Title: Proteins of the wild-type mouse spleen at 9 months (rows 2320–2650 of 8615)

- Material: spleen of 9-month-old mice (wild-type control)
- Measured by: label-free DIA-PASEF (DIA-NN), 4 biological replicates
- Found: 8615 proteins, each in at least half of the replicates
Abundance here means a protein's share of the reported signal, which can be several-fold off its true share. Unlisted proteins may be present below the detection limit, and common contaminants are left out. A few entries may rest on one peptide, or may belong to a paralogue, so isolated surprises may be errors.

gene name,share (ppm)
Atp5me,67
Dhfr,67
Cdkn2d,67
Supv3l1,67
Ccs,67
Pigs,67
Rbbp9,67
Acsf3,67
Rbm15,67
Q3THE6,67
Entpd1,67
Vps11,67
Ndufs7,67
Ecm1,66
Col12a1,66
Phf5a,66
Ctps1,66
Idh3g,66
Sorbs3,66
Kpna4,66
Ccdc93,66
Acbd3,66
Arfip1,66
Mtr,66
Psmb9,66
Igkc,66
Atp6v1g1,66
Cdc73,66
Lamb1,66
Prpf38b,66
Mapre2,66
Plcb3,66
Gp1bb,66
Bola1,65
Fdps,65
Phpt1,65
Tm9sf3,65
Dffa,65
Aspscr1,65
Wdr44,65
Drg2,65
Frg1,65
Smarcc1,65
Ric1,65
Rpl29,65
Rabggta,65
Dnajb4,65
Creb1,65
Elp2,65
Dhx29,65
Hsd17b13,65
Prmt5,65
Skap2,65
Mon2,65
Thoc2,65
Themis2,65
Rrp12,65
Ppm1f,65
Lancl1,65
Mtarc2,65
Cops6,65
Niban2,64
Tgtp2/Tgtp1,64
Hip1,64
Ndufs8,64
Osbpl8,64
Scrn2,64
Ppp1r9b,64
Brix1,64
Rel,64
Tbcel,64
Ppp4r2,64
Lypla1,64
Akap8,64
Usp8,63
Tgfb1i1,63
Pon2,63
Parn,63
Drg1,63
Pafah1b2,63
Igf2r,63
Prpf40a,63
Wdr81,63
Pspc1,63
Rab11fip5,63
Pmpcb,63
Nckap1,63
Acot7,63
Gbp2,63
Fbn1,63
Zbp1,63
Ncf4,63
Vps18,62
Stard10,62
Lactb2,62
Fcrla,62
Aak1,62
Sec14l2,62
Kcnab2,62
Gtf2f2,62
Fam114a2,62
Cdk5rap3,62
Camp,62
Grn,62
Fkbp15,62
Hmgcl,62
Psmd14,62
Enpp1,62
Exoc2,62
Cherp,62
Hs1bp3,62
Tgfbi,62
Naa25,62
Nfs1,62
Ergic1,62
Arfgef1,61
Naa50,61
Serpine2,61
Trex1,61
Fmo1,61
Tp53bp1,61
Mmp9,61
Cisd1,61
Erlin2,61
Prkag1,61
Otc,61
Tax1bp1,61
Rbm12,61
Atp5mg,61
Irf5,61
Crat,61
Smarce1,61
Htra2,61
Nudt9,61
Auh,61
Bop1,61
Gcdh,61
Ndufc2,61
Fn3krp,61
Nbas,61
Cdk1,61
Spag7,61
Sptbn2,61
Ppm1b,60
Xrcc6,60
Eppk1,60
Rai14,60
Stx12,60
Cwc15,60
Ufc1,60
Nipbl,60
Atp6v1e1,60
Shc1,60
Mms19,60
Bcl2l13,60
Pfdn6,60
Ddah2,60
Ppp2r5c,60
Poldip2,60
Pex19,60
Pcyt1a,60
Parp9,60
Mcts1,60
Dctn3,60
Vps26b,60
Ppcs,60
Mdp1,60
Hdhd2,60
Rabif,60
Psmb5,60
Ptk7,60
Kras,60
Tbxas1,60
Rin3,60
Ddx47,60
Clasp1,59
Sec24a,59
Ndufv2,59
Gstz1,59
Acnat2,59
Ppm1a,59
Clns1a,59
Ugt3a2,59
Vps13a,59
Tacc1,59
Abcc3,59
Gpsm3,59
Araf,59
Acp6,59
Yme1l1,59
Chmp1a,59
Pdk1,59
Vps33a,59
Hsd17b8,59
Nek9,59
Ndufb5,59
Rras2,59
Tbl1xr1,59
Trmt44,59
Pdpr,59
Gimap9,59
Vps45,58
Ipo9,58
Rp2,58
Riox2,58
Rab8b,58
Ppp6c,58
Sirt2,58
Echdc1,58
Wdr43,58
Tmed4,58
Abcb4,58
Bhmt,58
Aass,58
Odf2l,58
Fbxo22,58
Surf4,58
Ccdc9,58
Trip10,58
Ogn,58
Paip1,58
Engase,58
Armt1,58
Acox2,58
Pum3,58
Rpe,58
Dennd10,58
Cc2d1b,58
Rpa2,58
Commd9,58
Epsti1,58
Igkv6-23,57
Wdr91,57
Cd37,57
Srpra,57
Lancl2,57
Rexo2,57
Nisch,57
Gmpr,57
Faf2,57
Inf2,57
Hint2,57
Galnt1,57
Tnnc1,57
Kpna6,57
Rps6ka1,57
Pym1,57
Map4k1,57
Myl4,57
Fis1,57
Src,57
Synj2bp,57
Cul4b,57
Cwf19l1,57
Elac2,57
Maob,56
Tbc1d9b,56
Golga3,56
Cpsf2,56
Alox5ap,56
Mrpl12,56
Cd82,56
Ccdc25,56
Ptk2,56
Taf6l,56
Ccdc50,56
Lamtor3,56
Srprb,56
Col6a5,56
Ncstn,56
Atad1,56
Marcksl1,56
Tpmt,56
Ndufb1,56
Bod1l,56
Shtn1,56
Pde5a,56
Arih1,55
Tln2,55
Rap2c,55
Syap1,55
Zfp638,55
Brk1,55
Rnf114,55
Usp39,55
Commd2,55
Ctdp1,55
Vbp1,55
Otud4,55
Frrs1,55
Ctps2,55
Fxn,55
Psmb6,55
Sephs2,55
Rad50,55
Agk,55
Dnaja3,55
Kank3,55
Luc7l,55
Cirbp,55
Idi1,55
Snx27,55
Prkd2,55
Cd79b,55
Tm9sf4,55
Pcyt2,55
Serpina6,55
Tut7,55
Pcif1,54
Ncln,54
Scaf8,54
Npm3,54
Itgb6,54
Ccdc88b,54
Agpat3,54
Abcg2,54
Ppp1r2,54
Cdkn2aip,54
Inpp5b,54
Pawr,54
Acad8,54
Stx8,54
Mrto4,54
Sepsecs,54
Itpr3,54
Chkb,54
Lrrfip2,54
Dtymk,54
Phf3,54
Arrb1,54
Myo1f,54